== Cavia porcellus RPL30 Ribosomal_L7Ae domain-containing protein ==

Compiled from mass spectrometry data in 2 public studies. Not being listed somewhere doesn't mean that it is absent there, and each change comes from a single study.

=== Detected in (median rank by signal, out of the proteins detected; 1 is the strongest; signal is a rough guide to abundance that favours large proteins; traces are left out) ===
  sclera — rank 620 of 6100 (1 study)
  choroid — rank 970 of 6700 (1 study)
  retina — rank 1300 of 6600 (1 study)

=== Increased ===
  left ventricle free wall of guinea pig hearts | aortic constriction plus isoproterenol heart failure vs sham control | 1.3x (n=4)